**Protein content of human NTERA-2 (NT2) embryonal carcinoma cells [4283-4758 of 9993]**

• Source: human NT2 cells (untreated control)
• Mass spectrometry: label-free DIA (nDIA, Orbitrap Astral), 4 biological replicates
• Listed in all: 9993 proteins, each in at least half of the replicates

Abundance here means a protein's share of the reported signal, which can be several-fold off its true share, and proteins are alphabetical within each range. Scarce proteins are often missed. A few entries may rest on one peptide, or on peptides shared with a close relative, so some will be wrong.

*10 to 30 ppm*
AAR2 (Protein AAR2 homolog); ABCC1 (Multidrug resistance-associated protein 1); ABCC4 (ATP-binding cassette sub-family C member 4); ABCC5 (ATP-binding cassette sub-family C member 5); ABLIM1 (Actin-binding LIM protein 1); ABR (Active breakpoint cluster region-related protein); ABRAXAS2 (BRISC complex subunit Abraxas 2); ACBD5 (Acyl-CoA-binding domain-containing protein 5); ADAM29 (Disintegrin and metalloproteinase domain-containing protein 29); AFF4 (AF4/FMR2 family member 4); AFG2B (ATPase family gene 2 protein homolog B); AGTRAP (Type-1 angiotensin II receptor-associated protein); AIF1L (Allograft inflammatory factor 1-like); AKAP9 (A-kinase anchor protein 9); AKR1B10 (Aldo-keto reductase family 1 member B10); ALDH5A1 (Succinate-semialdehyde dehydrogenase, mitochondrial); ALG9 (Alpha-1,2-mannosyltransferase ALG9); ALKBH4 (Alpha-ketoglutarate-dependent dioxygenase alkB homolog 4); ALPL (Alkaline phosphatase, tissue-nonspecific isozyme).
AMDHD2 (N-acetylglucosamine-6-phosphate deacetylase); AMZ2 (Archaemetzincin-2); ANGEL2 (Protein angel homolog 2); ANO6 (Anoctamin-6); AP4S1 (AP-4 complex subunit sigma-1); ARFGAP3 (ADP-ribosylation factor GTPase-activating protein 3); ARHGAP12 (Rho GTPase-activating protein 12); ARHGEF10 (Rho guanine nucleotide exchange factor 10); ARHGEF10L (Rho guanine nucleotide exchange factor 10-like protein); ARHGEF16 (Rho guanine nucleotide exchange factor 16); ARHGEF40 (Rho guanine nucleotide exchange factor 40); ARID3A (AT-rich interactive domain-containing protein 3A); ARID4B (AT-rich interactive domain-containing protein 4B); ARPIN (Arpin); ASCC1 (Activating signal cointegrator 1 complex subunit 1); ATP2C1 (Calcium-transporting ATPase type 2C member 1); AURKA (Aurora kinase A); B3GALT6 (Beta-1,3-galactosyltransferase 6); BAG5 (BAG family molecular chaperone regulator 5).
BAK1 (Bcl-2 homologous antagonist/killer); BET1 (BET1 homolog); BET1L (BET1-like protein); BICD2 (Protein bicaudal D homolog 2); BORCS5 (BLOC-1-related complex subunit 5); BPGM (Bisphosphoglycerate mutase); BRD2 (Bromodomain-containing protein 2); BRWD1 (Bromodomain and WD repeat-containing protein 1); BUD31 (Protein BUD31 homolog); C17orf75 (Protein Njmu-R1); C19orf53 (Leydig cell tumor 10 kDa protein homolog); CAAP1 (Caspase activity and apoptosis inhibitor 1); CAMK1D (Calcium/calmodulin-dependent protein kinase type 1D); CAMSAP1 (Calmodulin-regulated spectrin-associated protein 1); CAMSAP3 (Calmodulin-regulated spectrin-associated protein 3); CAPN5 (Calpain-5); CARMIL1 (F-actin-uncapping protein LRRC16A); CAV1 (Caveolin-1); CBX2 (Chromobox protein homolog 2).
CCDC22 (Coiled-coil domain-containing protein 22); CCDC9 (Coiled-coil domain-containing protein 9); CCN1 (CCN family member 1); CCNA2 (Cyclin-A2); CCNC (Cyclin-C); CDC42BPA (Serine/threonine-protein kinase MRCK alpha); CDC42EP4 (Cdc42 effector protein 4); CDK13 (Cyclin-dependent kinase 13); CDK18 (Cyclin-dependent kinase 18); CDKAL1 (Threonylcarbamoyladenosine tRNA methylthiotransferase); CDYL (Chromodomain Y-like protein); CENPC (Centromere protein C); CERT1 (Ceramide transfer protein); CHD2 (Chromodomain-helicase-DNA-binding protein 2); CHM (Rab proteins geranylgeranyltransferase component A 1); CHML (Rab proteins geranylgeranyltransferase component A 2); CHTF8 (Chromosome transmission fidelity protein 8 homolog); CLDN12 (Claudin-12); CLIP1 (CAP-Gly domain-containing linker protein 1).
CNBP (CCHC-type zinc finger nucleic acid binding protein); COG3 (Conserved oligomeric Golgi complex subunit 3); COMMD2 (COMM domain-containing protein 2); COMMD5 (COMM domain-containing protein 5); COQ5 (2-methoxy-6-polyprenyl-1,4-benzoquinol methylase, mitochondrial); COX19 (Cytochrome c oxidase assembly protein COX19); CPT1A (Carnitine O-palmitoyltransferase 1, liver isoform); CRAT (Carnitine O-acetyltransferase); CRBN (Protein cereblon); CRLF3 (Cytokine receptor-like factor 3); CRNKL1 (Crooked neck-like protein 1); CRTC1 (CREB-regulated transcription coactivator 1); CRYBG1 (Beta/gamma crystallin domain-containing protein 1); CSRP1 (Cysteine and glycine-rich protein 1); CTHRC1 (Collagen triple helix repeat-containing protein 1); CYP20A1 (Cytochrome P450 20A1); CYTH2 (Cytohesin-2); DCLK1 (Serine/threonine-protein kinase DCLK1); DCUN1D4 (DCN1-like protein 4).
DENND2A (DENN domain-containing protein 2A); DERPC (Decreased expression in renal and prostate cancer protein); DHRS7B (Dehydrogenase/reductase SDR family member 7B); DHTKD1 (2-oxoadipate dehydrogenase complex component E1); DMAC1 (Distal membrane-arm assembly complex protein 1); DMAC2 (Distal membrane-arm assembly complex protein 2); DNA2 (DNA replication ATP-dependent helicase/nuclease DNA2); DNAJB4 (DnaJ homolog subfamily B member 4); DNAJC13 (DnaJ homolog subfamily C member 13); DPH2 (2-(3-amino-3-carboxypropyl)histidine synthase subunit 2); DPH6 (Diphthine--ammonia ligase); DPP4 (Dipeptidyl peptidase 4); DSN1 (Kinetochore-associated protein DSN1 homolog); DUS3L (tRNA-dihydrouridine(47) synthase [NAD(P)(+)]-like); DVL1 (Segment polarity protein dishevelled homolog DVL-1); DVL2 (Segment polarity protein dishevelled homolog DVL-2); ECT2 (Protein ECT2); EFCAB3 (EF-hand calcium-binding domain-containing protein 3); EFNB1 (Ephrin-B1).
EGFR (Epidermal growth factor receptor); EHD2 (EH domain-containing protein 2); EHMT2 (Histone-lysine N-methyltransferase EHMT2); ELMO2 (Engulfment and cell motility protein 2); ELMOD2 (ELMO domain-containing protein 2); ELOVL5 (Very long chain fatty acid elongase 5); EMC4 (ER membrane protein complex subunit 4); EML3 (Echinoderm microtubule-associated protein-like 3); EP400 (E1A-binding protein p400); EPHB4 (Ephrin type-B receptor 4); ERBB2 (Receptor tyrosine-protein kinase erbB-2); ERCC2 (General transcription and DNA repair factor IIH helicase subunit XPD); ERCC3 (General transcription and DNA repair factor IIH helicase/translocase subunit XPB); ERI3 (ERI1 exoribonuclease 3); ESRP2 (Epithelial splicing regulatory protein 2); EZH2 (Histone-lysine N-methyltransferase EZH2); FAM118B (Protein FAM118B); FARP1 (FERM, ARHGEF and pleckstrin domain-containing protein 1); FASTKD5 (FAST kinase domain-containing protein 5, mitochondrial).
FBLIM1 (Filamin-binding LIM protein 1); FHL3 (Four and a half LIM domains protein 3); FIBP (Acidic fibroblast growth factor intracellular-binding protein); FN3K (Fructosamine-3-kinase); FNTB (Protein farnesyltransferase subunit beta); FOXK2 (Forkhead box protein K2); FSD1 (Fibronectin type III and SPRY domain-containing protein 1); FUCA1 (Tissue alpha-L-fucosidase); G6PC3 (Glucose-6-phosphatase 3); GAGE1 (G antigen 1); GAMT (Guanidinoacetate N-methyltransferase); GAP43 (Neuromodulin); GBA1 (Lysosomal acid glucosylceramidase); GCC2 (GRIP and coiled-coil domain-containing protein 2); GCFC2 (Intron Large complex component GCFC2); GDAP1L1 (Ganglioside-induced differentiation-associated protein 1-like 1); GDF3 (Growth/differentiation factor 3); GGCX (Vitamin K-dependent gamma-carboxylase); GGPS1 (Geranylgeranyl pyrophosphate synthase).
GIPC3 (PDZ domain-containing protein GIPC3); GNA12 (Guanine nucleotide-binding protein subunit alpha-12); GNG10 (Guanine nucleotide-binding protein G(I)/G(S)/G(O) subunit gamma-10); GNPDA2 (Glucosamine-6-phosphate deaminase 2); GOLGA5 (Golgin subfamily A member 5); GON4L (GON-4-like protein); GPC3 (Glypican-3); GPC4 (Glypican-4); GPHN (Gephyrin); GPR107 (Protein GPR107); GPR179 (Probable G-protein coupled receptor 179); GSTCD (Glutathione S-transferase C-terminal domain-containing protein); GTF2H2 (General transcription factor IIH subunit 2); GTSE1 (G2 and S phase-expressed protein 1); HAUS5 (HAUS augmin-like complex subunit 5); HECTD3 (E3 ubiquitin-protein ligase HECTD3); HELZ (Probable helicase with zinc finger domain); HELZ2 (3'-5' exoribonuclease HELZ2); HERC2 (E3 ubiquitin-protein ligase HERC2).
HGH1 (Protein HGH1 homolog); HIC2 (Hypermethylated in cancer 2 protein); HIF1AN (Hypoxia-inducible factor 1-alpha inhibitor); HIRA (Protein HIRA); HLCS (Biotin--protein ligase); HMGCL (Hydroxymethylglutaryl-CoA lyase, mitochondrial); HOMER1 (Homer protein homolog 1); HOMER3 (Homer protein homolog 3); IDH3G (Isocitrate dehydrogenase [NAD] subunit gamma, mitochondrial); IFRD2 (Interferon-related developmental regulator 2); IFT74 (Intraflagellar transport protein 74 homolog); IGFBP4 (Insulin-like growth factor-binding protein 4); IKBKB (Inhibitor of nuclear factor kappa-B kinase subunit beta); IMPA2 (Inositol monophosphatase 2); INTS10 (Integrator complex subunit 10); INTS14 (Integrator complex subunit 14); INTS2 (Integrator complex subunit 2); IRF3 (Interferon regulatory factor 3); ITGA7 (Integrin alpha-7).
JMJD6 (Bifunctional arginine demethylase and lysyl-hydroxylase JMJD6); KANK2 (KN motif and ankyrin repeat domain-containing protein 2); KCTD5 (BTB/POZ domain-containing protein KCTD5); KDSR (3-ketodihydrosphingosine reductase); KGD4 (Alpha-ketoglutarate dehydrogenase component 4); KIAA1143 (Uncharacterized protein KIAA1143); KIAA2013 (Uncharacterized protein KIAA2013); KLHDC4 (Kelch domain-containing protein 4); KMT2B (Histone-lysine N-methyltransferase 2B); LDAF1 (Lipid droplet assembly factor 1); LDB1 (LIM domain-binding protein 1); LDHAL6B (L-lactate dehydrogenase A-like 6B); LGSN (Lengsin); LIMD1 (LIM domain-containing protein 1); LIMS1 (LIM and senescent cell antigen-like-containing domain protein 1); LNPEP (Leucyl-cystinyl aminopeptidase); LXN (Latexin); MAEA (E3 ubiquitin-protein transferase MAEA); MAP2 (Microtubule-associated protein 2).
MAP2K4 (Dual specificity mitogen-activated protein kinase kinase 4); MAP3K20 (Mitogen-activated protein kinase kinase kinase 20); MAP3K7 (Mitogen-activated protein kinase kinase kinase 7); MAP4K3 (Mitogen-activated protein kinase kinase kinase kinase 3); MAP4K5 (Mitogen-activated protein kinase kinase kinase kinase 5); MAP7D2 (MAP7 domain-containing protein 2); MAPKAPK3 (MAP kinase-activated protein kinase 3); MARK3 (MAP/microtubule affinity-regulating kinase 3); MCM3AP (Germinal-center associated nuclear protein); MED14 (Mediator of RNA polymerase II transcription subunit 14); MED25 (Mediator of RNA polymerase II transcription subunit 25); MED27 (Mediator of RNA polymerase II transcription subunit 27); MED28 (Mediator of RNA polymerase II transcription subunit 28); MED29 (Mediator of RNA polymerase II transcription subunit 29); METTL15P1 (Putative methyltransferase-like protein 15P1); MEX3A (RNA-binding protein MEX3A); MGAT2 (Alpha-1,6-mannosyl-glycoprotein 2-beta-N-acetylglucosaminyltransferase); MICU1 (Calcium uptake protein 1, mitochondrial); MID1 (E3 ubiquitin-protein ligase Midline-1).
MLKL (Mixed lineage kinase domain-like protein); MNAT1 (CDK-activating kinase assembly factor MAT1); MOB2 (MOB kinase activator 2); MOB4 (MOB-like protein phocein); MOXD1 (DBH-like monooxygenase protein 1); MPHOSPH8 (M-phase phosphoprotein 8); MRPS14 (Small ribosomal subunit protein uS14m); MRPS18B (Small ribosomal subunit protein mS40); MSH3 (DNA mismatch repair protein Msh3); MSRB2 (Methionine-R-sulfoxide reductase B2, mitochondrial); MT-ATP8 (ATP synthase F(0) complex subunit 8); MT-ND3 (NADH-ubiquinone oxidoreductase chain 3); MTIF2 (Translation initiation factor IF-2, mitochondrial); MTM1 (Myotubularin); MTMR9 (Myotubularin-related protein 9); MYCBP2 (E3 ubiquitin-protein ligase MYCBP2); MYO9B (Unconventional myosin-IXb); NAB2 (NGFI-A-binding protein 2); NACAD (NAC-alpha domain-containing protein 1).
NAF1 (H/ACA ribonucleoprotein complex non-core subunit NAF1); NAGLU (Alpha-N-acetylglucosaminidase); NCOR2 (Nuclear receptor corepressor 2); NDE1 (Nuclear distribution protein nudE homolog 1); NEFM (Neurofilament medium polypeptide); NFKBIB (NF-kappa-B inhibitor beta); NIBAN1 (Protein Niban 1); NIPBL (Nipped-B-like protein); NISCH (Nischarin); NLRX1 (NLR family member X1); NME2P1 (Putative nucleoside diphosphate kinase); NME7 (Nucleoside diphosphate kinase homolog 7); NRDE2 (Nuclear exosome regulator NRDE2); NRK (Nik-related protein kinase); NSMCE1 (Non-structural maintenance of chromosomes element 1 homolog); NUDT4B (Diphosphoinositol polyphosphate phosphohydrolase NUDT4B); ODR4 (Protein odr-4 homolog); OS9 (Protein OS-9); OSBPL5 (Oxysterol-binding protein-related protein 5).
OSGEPL1 (tRNA N6-adenosine threonylcarbamoyltransferase, mitochondrial); OTUD4 (OTU domain-containing protein 4); OXCT1 (Succinyl-CoA:3-ketoacid coenzyme A transferase 1, mitochondrial); P4HA2 (Prolyl 4-hydroxylase subunit alpha-2); PALM (Paralemmin-1); PANK1 (Pantothenate kinase 1); PARD6B (Partitioning defective 6 homolog beta); PARP12 (Protein mono-ADP-ribosyltransferase PARP12); PARVB (Beta-parvin); PCBD1 (Pterin-4-alpha-carbinolamine dehydratase); PCCA (Propionyl-CoA carboxylase alpha chain, mitochondrial); PCYT1A (Choline-phosphate cytidylyltransferase A); PDCD2 (Programmed cell death protein 2); PDCD2L (Programmed cell death protein 2-like); PDE4DIP (Myomegalin); PDGFRB (Platelet-derived growth factor receptor beta); PDLIM4 (PDZ and LIM domain protein 4); PDRG1 (p53 and DNA damage-regulated protein 1); PEG10 (Retrotransposon-derived protein PEG10).
PHKA2 (Phosphorylase b kinase regulatory subunit alpha, liver isoform); PHLDA2 (Pleckstrin homology-like domain family A member 2); PHRF1 (PHD and RING finger domain-containing protein 1); PI4K2A (Phosphatidylinositol 4-kinase type 2-alpha); PIAS2 (E3 SUMO-protein ligase PIAS2); PIK3R2 (Phosphatidylinositol 3-kinase regulatory subunit beta); PINX1 (PIN2/TERF1-interacting telomerase inhibitor 1); PIP5K1A (Phosphatidylinositol 4-phosphate 5-kinase type-1 alpha); PISD (Phosphatidylserine decarboxylase proenzyme, mitochondrial); PLPP2 (Phospholipid phosphatase 2); PMS2 (Mismatch repair endonuclease PMS2); PNPLA6 (Patatin-like phospholipase domain-containing protein 6); POLB (DNA polymerase beta); POLG (DNA polymerase subunit gamma-1); POLG2 (DNA polymerase subunit gamma-2); POLR2D (DNA-directed RNA polymerase II subunit RPB4); POLR2K (DNA-directed RNA polymerases I, II, and III subunit RPABC4); POLR2M (DNA-directed RNA polymerase II subunit GRINL1A); POLR3K (DNA-directed RNA polymerase III subunit RPC10).
PPIC (Peptidyl-prolyl cis-trans isomerase C); PPL (Periplakin); PPM1F (Protein phosphatase 1F); PPP1R13B (Apoptosis-stimulating of p53 protein 1); PPP1R9A (Neurabin-1); PRAG1 (Inactive tyrosine-protein kinase PRAG1); PRC1 (Protein regulator of cytokinesis 1); PRCC (Proline-rich protein PRCC); PREPL (Prolyl endopeptidase-like); PRKD2 (Serine/threonine-protein kinase D2); PROCR (Endothelial protein C receptor); PRORP (Mitochondrial ribonuclease P catalytic subunit); PRSS8 (Prostasin); PTAR1 (Protein prenyltransferase alpha subunit repeat-containing protein 1); PTGS1 (Prostaglandin G/H synthase 1); PTPRA (Receptor-type tyrosine-protein phosphatase alpha); PXDN (Peroxidasin homolog); RAB33B (Ras-related protein Rab-33B); RAB43 (Ras-related protein Rab-43).
RABEPK (Rab9 effector protein with kelch motifs); RABIF (Guanine nucleotide exchange factor MSS4); RANBP10 (Ran-binding protein 10); RANBP9 (Ran-binding protein 9); RASA1 (Ras GTPase-activating protein 1); RASSF8 (Ras association domain-containing protein 8); RBMS2 (RNA-binding motif, single-stranded-interacting protein 2); RCC1L (RCC1-like G exchanging factor-like protein); RCCD1 (RCC1 domain-containing protein 1); RCOR2 (REST corepressor 2); REEP6 (Receptor expression-enhancing protein 6); RETREG3 (Reticulophagy regulator 3); RGS10 (Regulator of G-protein signaling 10); RIC8B (Chaperone Ric-8B); RICTOR (Rapamycin-insensitive companion of mTOR); RIOK1 (Serine/threonine-protein kinase RIO1); RLIG1 (RNA ligase 1); RMND1 (Required for meiotic nuclear division protein 1 homolog); RNASEH2B (Ribonuclease H2 subunit B).
RPUSD2 (Pseudouridylate synthase RPUSD2); RPUSD3 (Mitochondrial mRNA pseudouridine synthase RPUSD3); RSRC1 (Serine/Arginine-related protein 53); RTL8A (Retrotransposon Gag-like protein 8A); RTN4IP1 (NAD(P)H oxidoreductase RTN4IP1, mitochondrial); RWDD4 (RWD domain-containing protein 4); SACS (Sacsin); SDE2 (Splicing regulator SDE2); SDF2 (Stromal cell-derived factor 2); SEC14L2 (SEC14-like protein 2); SEL1L (Protein sel-1 homolog 1); SEPHS2 (Selenide, water dikinase 2); SERPINE2 (Glia-derived nexin); SETD7 (Histone-lysine N-methyltransferase SETD7); SFXN4 (Sideroflexin-4); SGTB (Small glutamine-rich tetratricopeptide repeat-containing protein beta); SH2D4A (SH2 domain-containing protein 4A); SH3GL3 (Endophilin-A3); SHROOM3 (Protein Shroom3).
SIPA1L3 (Signal-induced proliferation-associated 1-like protein 3); SKA1 (SKA complex subunit 1); SLC20A1 (Sodium-dependent phosphate transporter 1); SLC25A17 (Peroxisomal membrane protein PMP34); SLC25A19 (Mitochondrial thiamine pyrophosphate carrier); SLC33A1 (Acetyl-coenzyme A transporter 1); SLC49A4 (Solute carrier family 49 member 4); SLC4A2 (Anion exchange protein 2); SLC5A6 (Sodium-dependent multivitamin transporter); SLC66A3 (Solute carrier family 66 member 3); SLMAP (Sarcolemmal membrane-associated protein); SLU7 (Pre-mRNA-splicing factor SLU7); SMAP1 (Stromal membrane-associated protein 1); SMARCC2 (SWI/SNF complex subunit SMARCC2); SMC5 (Structural maintenance of chromosomes protein 5); SMN1 (Survival motor neuron protein); SMURF1 (E3 ubiquitin-protein ligase SMURF1); SNCG (Gamma-synuclein); SPC25 (Kinetochore protein Spc25).
SPEN (Msx2-interacting protein); SPINT2 (Kunitz-type protease inhibitor 2); SPTY2D1 (Protein SPT2 homolog); SRA1 (Steroid receptor RNA activator 1); SRCAP (Helicase SRCAP); SSR3 (Translocon-associated protein subunit gamma); STAM2 (Signal transducing adapter molecule 2); STARD3NL (STARD3 N-terminal-like protein); STK38 (Serine/threonine-protein kinase 38); STX16 (Syntaxin-16); STXBP4 (Syntaxin-binding protein 4); SUPT7L (STAGA complex 65 subunit gamma); SV2A (Synaptic vesicle glycoprotein 2A); SYF2 (Pre-mRNA-splicing factor SYF2); SYNRG (Synergin gamma); TAF1C (TATA box-binding protein-associated factor RNA polymerase I subunit C); TAF1L (Transcription initiation factor TFIID subunit 1-like); TAF5 (Transcription initiation factor TFIID subunit 5); TAF6 (Transcription initiation factor TFIID subunit 6).
TANGO6 (Transport and Golgi organization protein 6 homolog); TBC1D1 (TBC1 domain family member 1); TBC1D24 (TBC1 domain family member 24); TBCEL (Tubulin-specific chaperone cofactor E-like protein); TBP (TATA-box-binding protein); TBPL1 (TATA box-binding protein-like 1); TCP11L1 (T-complex protein 11-like protein 1); TFDP1 (Transcription factor Dp-1); THEM4 (Acyl-coenzyme A thioesterase THEM4); THEM6 (Protein THEM6); THNSL1 (Threonine synthase-like 1); THOC7 (THO complex subunit 7); TIMM21 (Mitochondrial import inner membrane translocase subunit Tim21); TJAP1 (Tight junction-associated protein 1); TLK2 (Serine/threonine-protein kinase tousled-like 2); TMBIM6 (Bax inhibitor 1); TMEM223 (Transmembrane protein 223); TMEM230 (Transmembrane protein 230); TMEM263 (Transmembrane protein 263).
TMEM41A (Transmembrane protein 41A); TMEM87B (Transmembrane protein 87B); TMEM9 (Proton-transporting V-type ATPase complex assembly regulator TMEM9); TNFRSF10B (Tumor necrosis factor receptor superfamily member 10B); TNFRSF8 (Tumor necrosis factor receptor superfamily member 8); TOR1B (Torsin-1B); TOR3A (Torsin-3A); TPMT (Thiopurine S-methyltransferase); TPRKB (EKC/KEOPS complex subunit TPRKB); TRAFD1 (TRAF-type zinc finger domain-containing protein 1); TRAPPC13 (Trafficking protein particle complex subunit 13); TRAPPC2L (Trafficking protein particle complex subunit 2-like protein); TRIM56 (E3 ubiquitin-protein ligase TRIM56); TTC19 (Tetratricopeptide repeat protein 19, mitochondrial); TXNDC15 (Thioredoxin domain-containing protein 15); TXNL4A (Thioredoxin-like protein 4A); TYW5 (tRNA wybutosine-synthesizing protein 5); UBAC2 (Ubiquitin-associated domain-containing protein 2); UBB/UBC (Polyubiquitin-B).
UBXN4 (UBX domain-containing protein 4); UBXN6 (UBX domain-containing protein 6); UPP1 (Uridine phosphorylase 1); UQCC1 (Ubiquinol-cytochrome c reductase complex assembly factor 1); UQCRFS1 (Cytochrome b-c1 complex subunit Rieske, mitochondrial); URI1 (Unconventional prefoldin RPB5 interactor 1); USB1 (U6 snRNA phosphodiesterase 1); USP22 (Ubiquitin carboxyl-terminal hydrolase 22); USP36 (Ubiquitin carboxyl-terminal hydrolase 36); UTF1 (Undifferentiated embryonic cell transcription factor 1); VCAN (Versican core protein); VPS13D (Intermembrane lipid transfer protein VPS13D); VPS26C (Vacuolar protein sorting-associated protein 26C); VPS28 (Vacuolar protein sorting-associated protein 28 homolog); VPS37A (Vacuolar protein sorting-associated protein 37A); VPS72 (Vacuolar protein sorting-associated protein 72 homolog); VRK2 (Serine/threonine-protein kinase VRK2); WASHC4 (WASH complex subunit 4); WDR54 (WD repeat-containing protein 54).
WDR55 (WD repeat-containing protein 55); WDR73 (Integrator complex assembly factor WDR73); WDR76 (WD repeat-containing protein 76); WDR91 (WD repeat-containing protein 91); WWP1 (NEDD4-like E3 ubiquitin-protein ligase WWP1); YIPF3 (Protein YIPF3); YJU2 (Splicing factor YJU2); YTHDC2 (3'-5' RNA helicase YTHDC2); ZBED1 (E3 SUMO-protein ligase ZBED1); ZBTB8OS (Protein archease); ZC3H7A (Zinc finger CCCH domain-containing protein 7A); ZCCHC10 (Zinc finger CCHC domain-containing protein 10); ZCCHC4 (rRNA N(6)-adenosine-methyltransferase ZCCHC4); ZCCHC9 (Zinc finger CCHC domain-containing protein 9); ZCRB1 (Zinc finger CCHC-type and RNA-binding motif-containing protein 1); ZFAND5 (AN1-type zinc finger protein 5); ZMAT2 (Zinc finger matrin-type protein 2); ZMYM1 (Zinc finger MYM-type protein 1); ZNHIT6 (Box C/D snoRNA protein 1).
ZYG11B (Protein zyg-11 homolog B).